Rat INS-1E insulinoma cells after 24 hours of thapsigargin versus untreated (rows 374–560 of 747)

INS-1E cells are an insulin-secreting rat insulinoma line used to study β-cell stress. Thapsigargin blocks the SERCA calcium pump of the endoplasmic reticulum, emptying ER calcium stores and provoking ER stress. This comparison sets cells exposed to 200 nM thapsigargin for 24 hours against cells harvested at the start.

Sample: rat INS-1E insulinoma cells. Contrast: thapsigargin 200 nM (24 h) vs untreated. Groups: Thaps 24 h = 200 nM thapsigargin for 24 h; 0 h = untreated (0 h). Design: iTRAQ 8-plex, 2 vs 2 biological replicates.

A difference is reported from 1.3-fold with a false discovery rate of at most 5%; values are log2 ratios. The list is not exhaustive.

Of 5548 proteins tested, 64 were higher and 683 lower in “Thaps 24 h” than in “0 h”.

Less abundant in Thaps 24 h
- Protein Stt3b (Stt3b) [B2RYD7] [-0.7]
- Protein Fgd6 (Fgd6) [D3ZDN7] [-0.7]
- Protein Asb3 (Asb3) [D3ZJN4] [-0.7]
- Bromodomain and PHD finger containing, 3 (Predicted) (Brpf3) [D3ZMD3] [-0.7]
- Cadherin-2 (Cdh2) [G3V803] [-0.7]
- Protein Fam193a (Fam193a) [D3ZIG8] [-0.7]
- Protein Nom1 (Nom1) [M0R6J5] [-0.7]
- GTP cyclohydrolase 1 (Gch1) [P22288] [-0.7]
- G protein pathway suppressor 2 (Predicted) (Neurl4) [D4A198] [-0.7]
- Protein Larp4 (Larp4) [M0R7I3] [-0.7]
- Protein Npnt (Npnt) [M0R4V7] [-0.7]
- Activating transcription factor 7 (Predicted), isoform CRA_a (Atf7) [G3V7X9] [-0.7]
- Protein Tm7sf2 (Tm7sf2) [Q5BK21] [-0.7]
- Pantothenate kinase 1 (Predicted), isoform CRA_a (Pank1) [D3ZWD3] [-0.7]
- 5,10-methenyltetrahydrofolate synthetase (5-formyltetrahydrofolate cyclo-ligase) (Mthfs) [Q5M9F6] [-0.7]
- Protein Gnptab (Gnptab) [D3ZKE0] [-0.7]
- Protein Zc3h12c (Zc3h12c) [D3ZSI6] [-0.7]
- Melanoma-associated antigen D1 (Maged1) [Q9ES73] [-0.7]
- Amyloid beta A4 precursor protein-binding family B member 1 (Apbb1) [F1LP45] [-0.7]
- Protein Cmip (Cmip) [F1M8D3] [-0.7]
- Archaemetzincin-2 (Amz2) [Q400C7] [-0.7]
- Dipeptidyl aminopeptidase-like protein 6 (Dpp6) [F1LMR7] [-0.7]
- BRF1 homolog, subunit of RNA polymerase III transcription initiation factor IIIB (S. cerevisiae) (Predicted), isoform CRA_a (Brf1) [D4A8W8] [-0.7]
- Na(+)/H(+) exchange regulatory cofactor NHE-RF1 (Nherf1) [Q9JJ19] [-0.7]
- Prolyl endopeptidase-like (Prepl) [D3ZZ32] [-0.7]
- Metal transporter CNNM4 (Cnnm4) [P0C588] [-0.7]
- Serine/threonine-protein kinase NLK (Nlk) [D3ZSZ3] [-0.7]
- Sterol regulatory element-binding protein cleavage-activating protein (Scap) [A2RRU4] [-0.7]
- Protein Fam110a (Fam110a) [G4XVC3] [-0.7]
- tRNA (34-2'-O)-methyltransferase regulator WDR6 (Wdr6) [Q5XFW6] [-0.7]
- Cyclin dependent kinase inhibitor (Cdkn1b) [O08769] [-0.7]
- Protein Trim27 (Trim27) [D4AAJ8] [-0.6]
- Protein Mex3c (Mex3c) [D4A2R5] [-0.6]
- Calmodulin regulator protein PCP4 (Pcp4) [P63055] [-0.6]
- Procollagen, type VI, alpha 2, isoform CRA_a (Col6a2) [F1LNH3] [-0.6]
- Inner centromere protein (Predicted) (Incenp) [D3ZXY1] [-0.6]
- Protein Parvb (Parvb) [D3ZKG5] [-0.6]
- F-box only protein 18 (Predicted) (Fbxo18) [F1M298] [-0.6]
- Insulin gene enhancer protein ISL-1 (Isl1) [P61374] [-0.6]
- ATP-dependent RNA helicase DHX8 (Dhx8) [Q6TXG4] [-0.6]
- Cd99 protein (Cd99) [B4F7A5] [-0.6]
- Protein Mbip (Mbip) [F1LRS1] [-0.6]
- Protein Hirip3 (Hirip3) [E9PSX7] [-0.6]
- Protein cordon-bleu (Cobl) [D3ZUI5] [-0.6]
- Protein LOC100911204 (LOC100911204) [D3Z896] [-0.6]
- Protein Gramd4 (Gramd4) [F1LYJ8] [-0.6]
- Protein Tenm3 (Tenm3) [F1LV44] [-0.6]
- Pleckstrin homology-like domain family B member 1 (Phldb1) [D3ZNS1] [-0.6]
- Protein Sipa1l3 (Sipa1l3) [F1LYG2] [-0.6]
- Inhibitor of nuclear factor kappa-B kinase-interacting protein (Ikbip) [Q5EAJ6] [-0.6]
- Erythroid spectrin beta (Sptb) [Q6XDA0] [-0.6]
- Metastasis suppressor 1 (Predicted), isoform CRA_a (Mtss1) [D3ZYM5] [-0.6]
- Canopy 4 homolog (Zebrafish) (Cnpy4) [B1WC84] [-0.6]
- Protein Csrp2bp (Csrp2bp) [D3ZSX8] [-0.6]
- Protein Vrk3 (Vrk3) [Q66HC2] [-0.6]
- CGG triplet repeat binding protein 1 (Predicted) (Cggbp1) [D4ADB4] [-0.6]
- Regulating synaptic membrane exocytosis 3, isoform CRA_a (Rims3) [G3V7H4] [-0.6]
- Protein Rundc3a (Rundc3a) [F1LRZ9] [-0.6]
- Protein Tpx2 (Tpx2) [D3ZA78] [-0.6]
- Dlgap5 protein (Dlgap5) [B1WC75] [-0.6]
- Protein LOC296884 (LOC296884) [B2RYK0] [-0.6]
- Protein Alms1 (Alms1) [F1LVG9] [-0.6]
- Protein Mex3a (Mex3a) [D3ZB33] [-0.6]
- Endonuclease G (Endog) [Q3V5X8] [-0.6]
- PDZ and LIM domain protein 4 (Pdlim4) [M0R4H5] [-0.6]
- Nucleobindin-1 (Nucb1) [Q63083] [-0.6]
- Multiple PDZ domain protein (Mpdz) [O55164] [-0.6]
- Protein Tex30 (Tex30) [D3ZL12] [-0.6]
- ARP6 actin-related protein 6 homolog (Yeast) (Actr6) [B2RYQ1] [-0.6]
- Ethanolamine kinase 1 (Predicted) (Etnk1) [D3ZXB8] [-0.6]
- Metabotropic glycine receptor (Gpr158) [D4A6L0] [-0.6]
- LOC681708 protein (Tmem41a) [B1WC43] [-0.6]
- Protein Smarcd3 (Smarcd3) [Q5U3Y2] [-0.6]
- Regulator of G-protein signalling 3, isoform CRA_b (Rgs3) [G3V9Q2] [-0.6]
- Protein timeless homolog (Timeless) [Q9Z2Y1] [-0.6]
- Kelch-like ECH-associated protein 1 (Keap1) [G3V8U2] [-0.6]
- Phosphatidylinositol 4-kinase type 2-beta (Pi4k2b) [Q5XIL2] [-0.6]
- Multifunctional procollagen lysine hydroxylase and glycosyltransferase LH3 (Plod3) [Q5U367] [-0.6]
- Cystatin E/M (Cst6) [Q8VHC1] [-0.6]
- Phosphorylated adapter RNA export protein (Phax) [Q63068] [-0.6]
- Protein Slitrk5 (Slitrk5) [M0R9U3] [-0.6]
- Rap guanine nucleotide exchange factor 2 (Rapgef2) [F1M386] [-0.6]
- Hepatocyte nuclear factor 4, alpha, isoform CRA_a (Hnf4a) [G3V750] [-0.6]
- Lipoyl synthase, mitochondrial (Lias) [Q5XIH4] [-0.6]
- Protein Gprasp2 (Gprasp2) [D4A542] [-0.6]
- Contactin-1 (Cntn1) [Q63198] [-0.6]
- Nuclear receptor subfamily 2 group C member 1 (Nr2c1) [Q8VIJ4] [-0.6]
- [Pyruvate dehydrogenase (acetyl-transferring)] kinase isozyme 2, mitochondrial (Pdk2) [Q64536] [-0.6]
- Phosphatidylinositol 3-kinase regulatory subunit beta (Pik3r2) [Q5FVS6] [-0.6]
- Protein Ezh1 (Ezh1) [F1LZH3] [-0.6]
- Protein Arhgap33 (Arhgap33) [D4A9G6] [-0.6]
- MORF4 family-associated protein 1 (Mrfap1) [Q5M820] [-0.6]
- PEX5-related protein (Pex5l) [F1LMT5] [-0.6]
- Protein LOC100910646 (LOC100910646) [Q4V889] [-0.6]
- Lipid phosphate phosphatase-related protein type 3 (Lppr3) [B3DM92] [-0.6]
- G-protein coupled receptor family C group 5 member C (Gprc5c) [Q3KRC4] [-0.6]
- Protein Cep290 (Cep290) [D4A5F2] [-0.6]
- Mortality factor 4-like protein 2 (Morf4l2) [Q6QI89] [-0.6]
- Transferrin receptor protein 1 (Tfrc) [Q99376] [-0.6]
- Protein Limch1 (Limch1) [F1M392] [-0.6]
- Farnesyl pyrophosphate synthase (Fdps) [F1LND7] [-0.6]
- Multidrug resistance-associated protein 5 (Abcc5) [G3V676] [-0.6]
- Coiled-coil domain containing 49 (Predicted) (Cwc25) [G3V6I3] [-0.6]
- RAB6-interacting golgin (Gorab) [B1H222] [-0.6]
- Dual specificity phosphatase 22 (Predicted), isoform CRA_a (Dusp22) [D3ZC16] [-0.6]
- Protein Pxdn (Pxdn) [F1M335] [-0.6]
- Anterior pharynx defective 1 homolog A (C. elegans) (Aph1a) [Q5PQQ3] [-0.6]
- Protein LOC100909836 (LOC100909836) [M0R3K2] [-0.6]
- Protein Ttyh3 (Ttyh3) [D4A383] [-0.6]
- Kinesin family member 3C (Kif3c) [G3V7J8] [-0.6]
- Leucine zipper putative tumor suppressor 2 (Lzts2) [F7FLS6] [-0.6]
- Solute carrier family 12 member 5 (Slc12a5) [Q63633] [-0.6]
- Papss2 protein (Papss2) [B5DFH4] [-0.6]
- Glucoside xylosyltransferase 1 (Gxylt1) [Q6GX83] [-0.6]
- Protein Mut (Mut) [D3ZKG1] [-0.6]
- Kelch-like 11 (Drosophila) (Predicted) (Klhl11) [D3ZPJ1] [-0.6]
- Rab effector Noc2 (Rph3al) [O54880] [-0.6]
- Insulin-like growth factor 2 (Igf2) [P01346] [-0.6]
- Chromodomain-helicase-DNA-binding protein 6 (Chd6) [D3ZA12] [-0.6]
- Protein Sh3pxd2a (Sh3pxd2a) [D3ZMW5] [-0.6]
- Protein Sorcs2 (Sorcs2) [D3ZW09] [-0.6]
- Microspherule protein 1 (Mcrs1) [G3V9E0] [-0.6]
- Sodium channel protein type 3 subunit alpha (Scn3a) [F1LX08] [-0.6]
- Wnt inhibitory factor 1 (Wif1) [Q6IN38] [-0.6]
- Protein Trim24 (Trim24) [F7ESX8] [-0.6]
- Protein OS-9 (Os9) [Q5RKH6] [-0.6]
- Transcription elongation factor A protein-like 1 (Tceal1) [Q5PPP3] [-0.6]
- Protein Slc39a10 (Slc39a10) [D4A517] [-0.6]
- Protein Kri1 (LOC687183) [M0R477] [-0.6]
- Protein Rac3 (Rac3) [M0R5T4] [-0.6]
- Nuclear receptor co-repressor 2 (Predicted), isoform CRA_a (Ncor2) [D3ZXN9] [-0.6]
- Transcription termination factor 3, mitochondrial (Mterf3) [Q6P6Q6] [-0.5]
- Protein Ctnna2 (Ctnna2) [D4A6H8] [-0.5]
- Calumenin (Calu) [G3V6S3] [-0.5]
- Apoptosis-enhancing nuclease (Aen) [B2GUW6] [-0.5]
- Lsm11 protein (Lsm11) [B0BNI4] [-0.5]
- Protein Irs2 (Irs2) [F1MAL5] [-0.5]
- Serine/threonine-protein kinase N1 (Pkn1) [Q63433] [-0.5]
- ATP-sensitive inward rectifier potassium channel 11 (Kcnj11) [P70673] [-0.5]
- Kelch-like protein 25 (Klhl25) [Q4KLM4] [-0.5]
- Protein Gsg2 (Gsg2) [M0RBT0] [-0.5]
- Protein Diras2 (Diras2) [D3ZHX3] [-0.5]
- Protein Rnf216 (Rnf216) [D3ZU60] [-0.5]
- Protein Jmjd1c (Jmjd1c) [F1LMK8] [-0.5]
- Rhotekin (Rtkn) [Q6V7V2] [-0.5]
- DnaJ homolog subfamily C member 16 (Dnajc16) [Q5FVM7] [-0.5]
- GATA zinc finger domain containing 2B (Gatad2b) [Q4V8E1] [-0.5]
- Protein Dcaf7 (Dcaf7) [B2RZ68] [-0.5]
- Protein Fndc3b (Fndc3b) [D4A0W7] [-0.5]
- Disabled homolog 2-interacting protein (Dab2ip) [Q6P730] [-0.5]
- Nucleotide exchange factor SIL1 (Sil1) [Q6P6S4] [-0.5]
- Protein Efr3b (Efr3b) [F1M5F9] [-0.5]
- [Pyruvate dehydrogenase [acetyl-transferring]]-phosphatase 2, mitochondrial (Pdp2) [O88484] [-0.5]
- Histone lysine acetyltransferase CREBBP (Crebbp) [Q6JHU9] [-0.5]
- Dishevelled 3, dsh homolog (Drosophila) (Predicted) (Dvl3) [D4ADV8] [-0.5]
- Renin receptor (Atp6ap2) [Q6AXS4] [-0.5]
- Protein Stk25 (Stk25) [Q6V9V9] [-0.5]
- F-box and leucine-rich repeat protein 11 (Predicted) (Kdm2a) [D3ZTJ7] [-0.5]
- Ubiquitin carboxyl-terminal hydrolase 42 (Usp42) [D3ZU96] [-0.5]
- Transient receptor potential cation channel subfamily M member 2 (Trpm2) [E9PTA2] [-0.5]
- Misshapen-like kinase 1 (Mink1) [F1LN69] [-0.5]
- A-kinase anchor protein 11 (Akap11) [D3ZS99] [-0.5]
- E3 ubiquitin-protein ligase RNF34 (Rnf34) [Q6AYH3] [-0.5]
- Protein Pin4 (Pin4) [M0RCP9] [-0.5]
- Protein Sdf2 (Sdf2) [D4A4H5] [-0.5]
- Zinc finger and BTB domain containing 7a (Zbtb7a) [G3V8P6] [-0.5]
- Thioredoxin domain containing 9 (Txndc9) [Q5M8C7] [-0.5]
- Budding uninhibited by benzimidazoles 1 homolog (S. cerevisiae) (Predicted) (Bub1) [D4A5D3] [-0.5]
- Protein Hectd1 (Hectd1) [D3ZLS5] [-0.5]
- Kinesin family member 12, isoform CRA_a (Kif12) [G3V6Y3] [-0.5]
- Protein Sh2d5 (Sh2d5) [D3ZWT6] [-0.5]
- E3 SUMO-protein ligase PIAS2 (Pias2) [F1LRP3] [-0.5]
- Lipoprotein lipase (Lpl) [Q06000] [-0.5]
- E3 ubiquitin-protein ligase UBR5 (Ubr5) [Q62671] [-0.5]
- Pleckstrin homology domain-containing family D member 1 (Plekhd1) [B1WBU8] [-0.5]
- Protein Zmynd11 (Zmynd11) [F7FKH2] [-0.5]
- Sprouty-related, EVH1 domain-containing protein 2 (Spred2) [Q3C2P8] [-0.5]
- Cystatin-C (Cst3) [P14841] [-0.5]
- Syndecan (Sdc2) [F8WFS4] [-0.5]
- O-acyltransferase (Soat1) [G3V6J2] [-0.5]
- Protein RGD1309594 (RGD1309594) [Q5RKG5] [-0.5]
- Protein Vamp4 (Vamp4) [D4A560] [-0.5]
- Beta-1,4-galactosyltransferase 1 (B4galt1) [G3V722] [-0.5]
- Protein Zfp609 (Zfp609) [D4ACN4] [-0.5]
- Protein Stau1 (Stau1) [Q9ET50] [-0.5]
- Protein RGD1309104 (RGD1309104) [D3ZU88] [-0.5]
- Sentrin-specific protease 2 (Senp2) [Q9EQE1] [-0.5]